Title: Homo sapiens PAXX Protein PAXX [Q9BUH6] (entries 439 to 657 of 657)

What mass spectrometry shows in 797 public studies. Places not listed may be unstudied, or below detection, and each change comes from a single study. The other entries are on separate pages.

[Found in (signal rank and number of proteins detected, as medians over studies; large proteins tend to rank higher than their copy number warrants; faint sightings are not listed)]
carotid atherosclerotic plaque  no. 3000 of 4400 (1 study)
heart  no. 3000 of 4400 (1 study)
coronary artery endothelial cells  no. 3200 of 4800 (2 studies, 3000 to 3300)
Caco-2 cells (Homo sapiens with Severe acute respiratory syndrome coronavirus 2)  no. 3200 of 4900 (3 studies, 3000 to 3600)
HBEC3-KT cells  no. 3100 of 4600 (1 study)
Caco-2 cells  no. 3100 of 4500 (1 study)
Ramos cells  no. 3800 of 6700 (2 studies, 3000 to 4500)
JJN-3 cells  no. 4200 of 8400 (1 study)
SW620 cells  no. 3900 of 7200 (2 studies, 3800 to 4100)
MDA-MB-231-LM2 cells  no. 3400 of 5600 (1 study)
HFFF-TERT fibroblasts (Homo sapiens with Human betaherpesvirus 5)  no. 3900 of 7000 (2 studies, 3400 to 4300)
myotubes  no. 3200 of 4800 (1 study)
Capan-2 cells  no. 3200 of 4900 (1 study)
PL-21 cells  no. 3500 of 5700 (1 study)
iPSC-derived cardiac cells  no. 3800 of 6800 (1 study)
urothelial cells (Homo sapiens with BK polyomavirus)  no. 4000 of 7500 (1 study)
synovial membrane  no. 3900 of 7000 (1 study)
1BR3-hTERT cells  no. 4000 of 7400 (1 study)
dentate gyrus  no. 3300 of 4900 (1 study)
SUM159PT cells  no. 3500 of 5500 (3 studies, 3400 to 3500)
MIA PaCa-2 cells  no. 4000 of 7000 (3 studies, 3700 to 4400)
hESC-derived organoids  no. 4100 of 7200 (1 study)
GP2d cells  no. 3800 of 6200 (1 study)
NALM-6 cells  no. 4400 of 8100 (1 study)
RCC4 cells  no. 3800 of 6300 (1 study)
soleus muscle  no. 3700 of 5800 (1 study)
iPSC-derived neurons  no. 4300 of 8000 (3 studies, 2000 to 5400)
cancer cell lines  no. 4100 of 6900 (2 studies, 4000 to 4100)
proximal tubular epithelial cells  no. 3900 of 6400 (1 study)
A549-ACE2 cells  no. 3600 of 5400 (2 studies, 3500 to 3600)
HPAF-II cells  no. 3400 of 4900 (1 study)
iPSC-derived neural cells  no. 4400 of 8300 (1 study)
valve interstitial cells  no. 4300 of 7600 (1 study)
colorectal cancer organoids  no. 3900 of 6300 (2 studies, 3600 to 4200)
OVSAHO cells  no. 3500 of 5000 (1 study)
SNU-C5 cells  no. 4400 of 8000 (1 study)
NT2-D1 cells  no. 3500 of 5000 (1 study)
HMC3 cells  no. 4400 of 8100 (2 studies, 4200 to 4700)
JeKo-1 cells  no. 3700 of 5500 (1 study)
SNU-C5 cells (Homo sapiens with Escherichia coli)  no. 4800 of 9100 (1 study)
Hs 578T cells  no. 3800 of 5600 (2 studies, 3700 to 3800)
GAMG cells  no. 4200 of 7000 (2 studies, 3800 to 4500)
UM-UC-3 cells  no. 3600 of 5200 (1 study)
KBM-7 cells  no. 4400 of 7500 (1 study)
A549-ACE2 cells (Homo sapiens with Severe acute respiratory syndrome coronavirus 2)  no. 3700 of 5400 (2 studies, 3500 to 3900)
DAOY cells  no. 4300 of 7000 (1 study)
Huh7 cells (Homo sapiens with MERS coronavirus)  no. 4300 of 6900 (1 study)
A549-ACE2 cells (Homo sapiens with Severe acute respiratory syndrome-related coronavirus)  no. 3900 of 5700 (1 study)
Huh7 cells (Homo sapiens with SARS coronavirus)  no. 4200 of 6500 (1 study)
SEM cells  no. 4700 of 8100 (1 study)
cervical squamous cell carcinoma cells  no. 4200 of 6300 (1 study)
placenta barrier model  no. 4500 of 7200 (1 study)
KM12C cells  no. 4300 of 6800 (1 study)
SU.86.86 cells  no. 4700 of 7900 (1 study)
KYSE-270 cells  no. 4900 of 8300 (1 study)
MEL202 R625G-DEG cells  no. 4800 of 7900 (1 study)
KM12 cells  no. 4400 of 6700 (1 study)
embryoid bodies  no. 4600 of 7200 (1 study)
KM12SM cells  no. 4500 of 6700 (1 study)
foreskin fibroblasts  no. 4700 of 7200 (1 study)
LM2 cells  no. 4800 of 7400 (1 study)
HFFF2 cells  no. 4600 of 6700 (1 study)
hippocampal graft (Homo sapiens with Mus musculus)  no. 5000 of 7600 (1 study)
OV81.2 cells  no. 4900 of 7200 (1 study)
293T cells (Homo sapiens with Severe acute respiratory syndrome coronavirus 2)  no. 5000 of 7600 (1 study)
COR-L24 cells  no. 5400 of 8500 (1 study)
293T cells  no. 5100 of 7600 (1 study)
LPS141 cells  no. 5600 of 8200 (1 study)
D283 Med cells  no. 6400 of 9600 (1 study)

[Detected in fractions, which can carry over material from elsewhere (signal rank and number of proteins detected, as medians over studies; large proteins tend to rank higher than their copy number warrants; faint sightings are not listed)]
HL-60 cells, nucleus  no. 420 of 1900 (1 study)
MCF7 cells, membrane and organelle fraction  no. 520 of 1800 (1 study)
MDA-MB-231 cells, cytosol  no. 950 of 4200 (1 study)
IMR-90 cells, soluble fraction  no. 1300 of 7100 (1 study)
hippocampus, lysis buffer extract  no. 1200 of 4300 (1 study)

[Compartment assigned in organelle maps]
cytosol  U2OS cells, SGBS adipocytes, SGBS preadipocytes
nucleus  THP-1 cells
chromatin  THP-1 cells

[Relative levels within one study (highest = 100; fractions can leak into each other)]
haematopoietic and lymphoid cancer cell lines 100, prostate cancer cell lines 90, breast cancer cell lines 71, large intestine cancer cell lines 69, down to bone cancer cell lines 25
HCC1419 cells 100, BT-20 cells 69, T47D cells 64, MCF7 cells 53, down to SUM149PT cells 39
Kupffer cells 100, hepatocytes 7, liver sinusoidal endothelial cells 2
RKO cells 100, HT-29 cells 68, induced pluripotent stem cells 32
embryoid bodies 100, foreskin fibroblasts 74, embryonic stem cells 57
KG-1a cells 100, ML-2 cells 98, SKM-1 cells 87, KG-1 cells 64, down to SIG-M5 cells 13
G-361 cells 100, SH-4 cells 89, A375 cells 87, SK-MEL-1 cells 81, down to SK-MEL-3 cells 39
COG-LL-394h cells 100, TALL-104 cells 95, ALL-SIL cells 78, MHH-CALL-2 cells 67, down to HPB-ALL cells 22
CAL-33 cells 100, Jurkat cells 67, HEK293T cells 36, SK-N-AS cells 29
Huh7 cells 100, HuH-6 cells 97, Hep3B cells 76, SNU-387 cells 74, down to SNU-182 cells 31
MCF7 cells 100, K562 cells 92, BLM cells 85, SK-MEL-147 cells 80, down to LPS141 cells 15
HPAC cells 100, AsPC-1 cells 78, Panc 10.05 cells 45, SW1990 cells 44, down to MIA PaCa-2 cells 14
Huh7 cells 100, Huh-6 cells 97, Hep3B cells 76, SNU-387 cells 73, down to SNU-182 cells 31
NIH:OVCAR-3 cells 100, SK-OV-3 cells 90, IGROV1 cells 89, CaOV3 cells 61, down to A2780 cells 25
fractions of neural stem cells: nucleus 100, whole 17, cytosol 13
NOMO-1 cells 100, K562 cells 55, MOLM-16 cells 46

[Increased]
chromatin fraction of human BLaER1 cells | 24 h after induction vs uninduced, both DMSO vehicle | 1.8-fold (n=3)
large extracellular vesicles isolated from blood plasma of healthy adults | 7 days storage vs immediate processing, citrate tube | quantified only in Citrate 7 d (n=3)
surgically resected breast tissue from patients with triple-negative breast cancer | triple-negative breast tumor vs matched adjacent non-tumor tissue | 1.9-fold (n=9)
human Calu-3 cells | SARS-CoV-2 infection (24 h) vs mock | 1.3-fold (n=3)
human cerebral organoids derived from stem cells | day 43 vs day 0 of differentiation | 1.5-fold (n=4)
cultured human cells (FamC set) | Torin vs DMSO | 1.3-fold (n=4)
human neocortex-derived neuroepithelial stem cell cultures | 30 days of differentiation vs undifferentiated stem cells | 1.7-fold (n=3)
human neocortex-derived neuroepithelial stem cell cultures | 60 days of differentiation vs undifferentiated stem cells | 1.8-fold (n=3)
human neocortex-derived neuroepithelial stem cell cultures | 120 days of differentiation vs undifferentiated stem cells | 2-fold (n=2)
embryoid bodies differentiated from human HS980 embryonic stem cells vs human HS980 embryonic stem cells | embryoid body differentiation vs undifferentiated stem cells | 1.7-fold (n=3)
esophageal biopsies from humans | Barrett's esophagus vs normal esophagus | 2.3-fold (n=5)
frontal cortex tissue homogenates from human donors | cerebral amyloid angiopathy vs non-demented controls (Braak 0-3) | 1.6-fold (n=5)
patient-derived GNS166 glioma stem cells cultured as adherent neural stem cell cultures | 5 µM FRB44 vs untreated | 1.5-fold (n=4)
human HEK293 cells | MRPS27 knockout vs wild type | 2.4-fold (n=4)
human HEK293 cells | MRPS31 knockout vs wild type | 1.9-fold (n=4)
human HEK293 cells | COX6B1 knockout vs wild type | 2-fold (n=3)
human HEK293 cells | ATP5F1B knockout vs wild type | 1.6-fold (n=3)
human HEK293T cells | DMAC1 knockout vs wild type | 1.5-fold (n=3)
human HEK293T cells | ATP5PD knockout vs wild type | 1.6-fold (n=3)
hepatic progenitor cells (day 9 of differentiation) derived from human embryonic stem cells | HNF4A DNA-binding domain deletion vs wild type, at day 9 | 2.2-fold (n=4)
immature hepatocytes (day 16 of differentiation) derived from human embryonic stem cells | HNF4A DNA-binding domain deletion vs wild type, at day 16 | 1.5-fold (n=4)
human HMC3 microglial cells | Torin2 (24 h) vs DMSO | 2-fold (n=3)
proliferative early-passage human IMR90 lung fibroblasts | Inflachromene (5 days) vs untreated | 1.5-fold (n=3)
human iPSC-derived cells carrying doxycycline-inducible NGN2, cultured feeder-free | day 7 of neuronal induction vs undifferentiated iPSCs | 2.3-fold (n=3)
human iPSC-derived cells carrying doxycycline-inducible NGN2, cultured feeder-free | day 14 of neuronal induction vs undifferentiated iPSCs | 1.8-fold (n=3)
infrarenal abdominal aorta tissue from human adults | aneurysm tissue without thrombus vs control aorta | 1.7-fold (n=5)
human induced pluripotent stem cells differentiated into keratinocytes in culture | day 17 of differentiation vs day 0 | 3.3-fold (n=5)
human KOLF2.1J iPSCs differentiated into neurons in culture | day 10 of neuronal differentiation vs undifferentiated iPSCs | 1.6-fold (n=5)
formalin-fixed paraffin-embedded kidney transplant biopsies from patients | polyomavirus BK nephropathy vs stable graft function control | quantified only in BK nephropathy (n=5, technical repeats)
immortalized human KM155C25 skeletal muscle satellite cells | differentiation day 3 (72 h) vs proliferating myoblasts (day -1) | 1.3-fold (n=3)
immortalized human KM155C25 skeletal muscle satellite cells | differentiation day 4 (96 h) vs proliferating myoblasts (day -1) | 1.4-fold (n=3)
human MCF7 breast cancer cells | STARD7 shRNA knockdown vs control shRNA | 1.8-fold (n=3)
human MDA-MB-231 breast cancer cells vs human MCF-10A breast epithelial cells | MDA-MB-231 triple-negative breast cancer cells vs non-tumorigenic MCF-10A cells | 1.6-fold (n=9)
WHO grade I meningioma tumour tissue from patients | formalin-fixed paraffin-embedded vs fresh frozen preservation | 2.2-fold (n=8)
human MKL-1 Merkel cell carcinoma cells | TA shRNA knockdown vs wild type (10 days) | 1.9-fold (n=3)
human OE33 oesophageal adenocarcinoma cells | radioresistant OE33R vs parental radiosensitive OE33P | 1.5-fold (n=4)
human OMM2.5 uveal melanoma cells expressing Cas9 with a doxycycline-inducible CDS2 sgRNA | doxycycline-induced CDS2 knockout vs DMSO vehicle | 1.5-fold (n=3)
human OV231 ovarian cancer cells | wheldone (1 µM, 24 h) vs DMSO | 2.6-fold (n=3)
human PaTu-8902 pancreatic cancer cells | 5 uM brequinar (7 days) vs DMSO | 2.2-fold (n=3)
human ReNcell neural stem cells differentiated into neurons | day 18 vs day 0 of neuronal induction, 2D culture | 1.3-fold (n=2)
human SH-SY5Y neuroblastoma cells | retinoic acid then retinoic acid plus TPA in 10% FBS for 6 days vs undifferentiated | 2.9-fold (n=3)
human pluripotent stem cells differentiating into cerebral organoids | 8 days vs 0 min of differentiation | 1.4-fold (n=4)
human THP-1 monocytic cells | 40 nM bis-HTE-dd-cGAMP for 18 h vs untreated | 1.5-fold (n=4)
human WaGa Merkel cell carcinoma cells | TA shRNA knockdown vs no knockdown, both with doxycycline for 9 days | 1.6-fold (n=3)
laser-microdissected formalin-fixed post-mortem human brain tissue | MS chronic inactive lesion vs control white matter | 3.3-fold (n=3)
laser-microdissected formalin-fixed post-mortem human brain tissue | MS chronic inactive lesion vs MS periplaque white matter | 3.7-fold (n=3)

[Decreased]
primary B cells isolated from human peripheral blood and cultured | EBV infection (2 days) vs uninfected | 1.5-fold (n=3)
primary B cells isolated from human peripheral blood and cultured | EBV infection (4 days) vs uninfected | 2.7-fold (n=3)
primary B cells isolated from human peripheral blood and cultured | EBV infection (7 days) vs uninfected | 3-fold (n=3)
primary B cells isolated from human peripheral blood and cultured | EBV infection (14 days) vs uninfected | 3.8-fold (n=3)
primary B cells isolated from human peripheral blood and cultured | EBV infection (28 days) vs uninfected | 4.3-fold (n=3)
purified blood neutrophil granulocytes from humans | leukocyte adhesion deficiency vs healthy | 1.5-fold (n=3)
human bone marrow-derived mesenchymal stromal cells expanded in culture | adipogenic differentiation (14 days) vs undifferentiated | 2.9-fold (n=5)
pan-cytokeratin-positive keratinocytes laser-microdissected from FFPE skin biopsies of people | toxic epidermal necrolysis vs healthy skin | 1.7-fold (n=5)
human HCT116 colorectal cancer cells | BRG1 knockout after 8 months vs early time point | 1.3-fold (n=2)
human HEK293T cells | chronic heat stress 39 °C for 4 days vs 37 °C, wild type | 1.6-fold (n=3)
human HEK293T cells | MG132 vs DMSO in complete medium | 1.7-fold (n=4)
human HEK293T cells | MG132 vs DMSO in cysteine-free medium | 1.7-fold (n=4)
3D spheroids of primary human hepatocytes | serum-free substitute vs fetal bovine serum at seeding, 1 week culture | 1.8-fold (n=4)
human Huh7 cells | 10 µM DUBTAC A1 (48 h) vs DMSO | 1.5-fold (n=3)
human induced pluripotent stem cells 201B7 vs human dermal fibroblasts HDF1388 in culture | iPSC 201B7 vs parental dermal fibroblasts | 1.8-fold (n=3)
human induced pluripotent stem cells differentiated into keratinocytes in culture | passage 0 vs day 17 of differentiation | 1.6-fold (n=5)
human iPSC-derived (KOLF2.1J) neurons differentiated for 21 days | H1N1 (MOI 5, 48 h) vs mock infection | 1.6-fold (n=3)
human Ff-I01 iPSCs differentiated into hepatocyte-like cells in 2D culture | day 13 of differentiation vs day 0 iPSCs | 1.6-fold (n=3)
human Ff-I01 iPSCs differentiated into hepatocyte-like cells in 2D culture | day 17 of differentiation vs day 0 iPSCs | 3.8-fold (n=2)
human jejunal enteroids derived from adult stem cells | apical-out suspension culture vs Matrigel culture, both in differentiation medium for 6 days | 1.7-fold (n=4)
primary non-small cell lung tumours from patients | squamous cell carcinoma vs adenocarcinoma | 1.7-fold (n=24)
monocyte-derived myeloid cells from healthy human blood donors vs monocytes from healthy human blood donors | M1 macrophages vs monocytes | 2.1-fold (n=3)
soluble nuclear fraction of human MB135 myoblasts with inducible PABPN1 Ala16 | doxycycline-induced expanded PABPN1 (Ala16) vs vehicle | 4.5-fold (n=3)
human MCF-7 breast cancer cells FACS-sorted from 3D spheroids | co-culture with neural progenitor cells vs spheroids alone | 1.4-fold (n=4)
human MDA-MB-231 breast cancer cells | PLXNB2 siRNA knockdown vs control siRNA, both as clusters | 1.6-fold (n=3)
human PSN1 pancreatic cancer cells | JNJ-64619178 plus indisulam (96 h) vs DMSO | 2.9-fold (n=8)
human RD-ES Ewing sarcoma cells with doxycycline-inducible EWSR1-FLI1 shRNA | doxycycline-induced EWSR1-FLI1 knockdown vs untreated | 1.7-fold (n=3)
human THP-1 cells | Semliki Forest virus infection vs mock | 1.7-fold (n=4)

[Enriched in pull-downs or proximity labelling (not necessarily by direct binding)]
biotinylated DNA pull-downs from nuclear extracts of human glioblastoma stem cells | IQGAP3 promoter region 1 DNA pull-down vs control pull-down | 8.9-fold (n=2)
biotinylated DNA pull-downs from nuclear extracts of human glioblastoma stem cells | IQGAP3 promoter region 2 DNA pull-down vs control pull-down | 17-fold (n=2)
streptavidin pull-downs of biotinylated nuclear proteins from human HCT116 cells | RBM42-APEX2 pull-down vs parental control without APEX2, both etoposide-treated | quantified only in RBM42-APEX2 etoposide (n=3)
anti-GFP pull-downs from human HEK293T cells transiently expressing GFP-fusion proteins | GFP-TRIB2 pull-down vs GFP alone | quantified only in TRIB2 (n=3)
anti-AAK1 immunoprecipitates from human hTERT RPE1 cells | anti-AAK1 IP from wild-type vs AAK1 knockout cells | 9-fold (n=4)
nucleic acid affinity pull-downs from lysates of human THP-1 cells | double-stranded ISD vs single-stranded ISD DNA | 4900-fold (n=3)

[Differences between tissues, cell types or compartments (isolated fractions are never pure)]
Homo sapiens CD4+ T cells | nucleus vs cytosol, resting cells | 3.5-fold lower (n=3)
Homo sapiens CD4+ T cells | membrane/organelle fraction vs cytosol, resting cells | 2.6-fold lower (n=3)
Homo sapiens | CD8+ T cells vs B cells | 3.2-fold higher (n=4)
laser-capture microdissected formalin-fixed lung tissue from humans | fibroblastic foci vs IPF alveoli | 3.7-fold lower (n=12)
Homo sapiens | foreskin fibroblasts vs H9 embryonic stem cells | 1.6-fold higher (n=3)
Homo sapiens HEK293F cells | nuclear fraction vs cytoplasmic fraction | 2.2-fold lower (n=4)
Homo sapiens | HepG2 cells vs PH5CH hepatocytes | 1.7-fold lower (n=3)
Homo sapiens | HT-29 cells vs iPSCs | 2-fold higher (n=3)
Homo sapiens | hiPS cells vs HEK293 cells, both carrying inducible KRAB-dCas9 | 3.4-fold lower (n=3)
Homo sapiens | KURAMOCHI vs NIHOVCAR3 cells | 2.3-fold lower (n=6)
laser-microdissected formalin-fixed paraffin-embedded lung sections from people with idiopathic pulmonary fibrosis | blood vessels vs alveoli | 1.9-fold lower (n=3)
Homo sapiens | monocytes vs CD8+ T cells | 3.9-fold lower (n=4)
human neural stem cells | nucleus vs whole cell input | 5.1-fold higher (n=4)
human neural stem cells | nucleus vs cytosol | 6.4-fold higher (n=4)
Homo sapiens | PC3 vs 22RV1 cells, both vehicle controls in full medium | 5.2-fold lower (n=2)
Homo sapiens | RKO cells vs iPSCs | 3-fold higher (n=3)
Homo sapiens | skull vs pelvis | 1.5-fold higher (n=15)

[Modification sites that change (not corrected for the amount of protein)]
S148 phosphorylation (Q9BUH6): human cardiac myocytes (HCM) in culture | 10% serum (10 min) vs untreated | 1.9-fold higher (n=4)
S148 phosphorylation (Q9BUH6): FACS-sorted erythroid cells from in vitro differentiation of human CD34+ hematopoietic stem and progenitor cells | orthochromatic stage vs polychromatophilic stage | 2.4-fold lower (n=4)
S148 phosphorylation (Q9BUH6): human NCI-H358 lung cancer cells | MRTX1257 (24 h) vs DMSO | 1.7-fold lower (n=4)
S148 phosphorylation (Q9BUH6): human MIA PaCa-2 pancreatic cancer cells | MRTX1257 (24 h) vs DMSO | 1.7-fold lower (n=4)
S148 phosphorylation (Q9BUH6): human RPE1 epithelial cells | DYRK1B-SFB overexpression (doxycycline, 36 h) vs DYRK1B control line | 1.3-fold lower (n=2)
S148 phosphorylation (Q9BUH6): human RPE-1 retinal pigment epithelial cells | DYRK1A(WT)-SFB overexpression vs parental | 2.7-fold lower (n=4)
S148 phosphorylation (Q9BUH6): human RPE-1 retinal pigment epithelial cells | kinase-dead DYRK1A(K188R)-SFB vs wild-type DYRK1A-SFB overexpression | 2.7-fold higher (n=4)
S148 phosphorylation (Q9BUH6): human skin-derived mast cells cultured from skin | SCF (8 min) vs untreated | 2.6-fold higher (n=3)
S148 phosphorylation (Q9BUH6): human skin-derived mast cells cultured from skin | SCF (30 min) vs untreated | 4.5-fold higher (n=3)
S148 phosphorylation (Q9BUH6): human skin-derived mast cells cultured from foreskin tissue | SCF (8 min) vs untreated | 2.7-fold higher (n=3)
S148 phosphorylation (Q9BUH6): human skin-derived mast cells cultured from foreskin tissue | SCF (30 min) vs untreated | 4.5-fold higher (n=3)
S148 phosphorylation (Q9BUH6): human SW837 colorectal cancer cells | MRTX1257 (24 h) vs DMSO | 1.3-fold lower (n=4)
S148 phosphorylation (Q9BUH6): human U251 glioblastoma cells | 10 µM ALGERNON (72 h) vs untreated | 1.7-fold higher (n=4)
S148 phosphorylation (Q9BUH6): orthotopic xenograft tumours of human HPAF-II pancreatic cancer cells in NSG mice | ETC-159 (56 h) vs vehicle | 2.8-fold lower (n=5)
S152 phosphorylation (Q9BUH6): human H1975 lung adenocarcinoma cells | osimertinib-resistant AZR3 vs sensitive parental, both treated with 50 nM osimertinib for 1 h | 3.7-fold lower (n=3)
S152 phosphorylation (Q9BUH6): human HaCaT cells | 10% serum (10 min) vs untreated | 1.6-fold lower (n=4)
S152 phosphorylation (Q9BUH6): human HCT116 cells | Salmonella infection (30 min) vs uninfected | 2.4-fold lower (n=3)
S152 phosphorylation (Q9BUH6): human HCT116 cells | Salmonella infection (2 h) vs uninfected | 2-fold lower (n=3)
S152 phosphorylation (Q9BUH6): human ML-1 cells | 10% serum (10 min) vs untreated | 1.5-fold lower (n=4)
S152 phosphorylation (Q9BUH6): human pancreatic islets from an organ donor | GLP-1 (100 nM) vs buffer with 10 mM glucose | 2.1-fold lower (n=4)
S152 phosphorylation (Q9BUH6): human RPE1 epithelial cells | DYRK1B-SFB overexpression (doxycycline, 36 h) vs DYRK1B control line | 2.1-fold higher (n=2)
S152 phosphorylation (Q9BUH6): differentiated human SGBS adipocytes at day 12 | 2 µM rosiglitazone vs solvent control | 5.4-fold lower (n=4)
S152 phosphorylation (Q9BUH6): differentiated human SGBS adipocytes at day 12 vs human SGBS preadipocytes | differentiated adipocytes (solvent) vs preadipocytes | 2.5-fold higher (n=4)
S152 phosphorylation (Q9BUH6): human skin-derived mast cells cultured from skin | SCF (30 min) vs untreated | 2.7-fold lower (n=3)
S152 phosphorylation (Q9BUH6): human skin-derived mast cells cultured from foreskin tissue | SCF (30 min) vs untreated | 2.7-fold lower (n=3)
S152 phosphorylation (Q9BUH6): human pluripotent stem cells differentiating into cerebral organoids | 8 days vs 0 min of differentiation | 1.3-fold higher (n=4)
S5 phosphorylation (Q9BUH6): human cardiac myocytes (HCM) in culture | 10% serum (10 min) vs untreated | 3.5-fold lower (n=4)
S5 phosphorylation (Q9BUH6): human DLD-1 cells | 10% serum (10 min) vs untreated | 2.4-fold lower (n=4)
S5 phosphorylation (Q9BUH6): human HaCaT cells | 10% serum (10 min) vs untreated | 5.2-fold lower (n=4)